== LAMA5, Laminin subunit alpha 5 in Equus caballus ==

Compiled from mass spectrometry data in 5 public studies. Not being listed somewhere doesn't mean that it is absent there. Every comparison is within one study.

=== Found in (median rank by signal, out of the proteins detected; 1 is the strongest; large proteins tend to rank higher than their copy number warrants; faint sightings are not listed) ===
superficial digital flexor tendon; no. 320 of 4600 (1 study)
deep digital flexor tendon; no. 300 of 3900 (1 study)
common digital extensor tendon; no. 310 of 3800 (1 study)
dental pulp; no. 440 of 880 (1 study)
myofibroblasts; no. 1400 of 3200 (1 study)
left ventricle; no. 1700 of 3600 (2 studies)
right ventricle; no. 2000 of 4600 (1 study)
left atrium; no. 2100 of 3800 (2 studies, 1900 to 2200)
right atrium; no. 2100 of 3900 (2 studies, 1700 to 2500)

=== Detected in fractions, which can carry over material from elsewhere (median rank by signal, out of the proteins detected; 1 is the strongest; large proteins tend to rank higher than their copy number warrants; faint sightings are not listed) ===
myofibroblasts, culture medium; no. 110 of 610 (1 study)
co-culture, culture medium; no. 130 of 600 (1 study)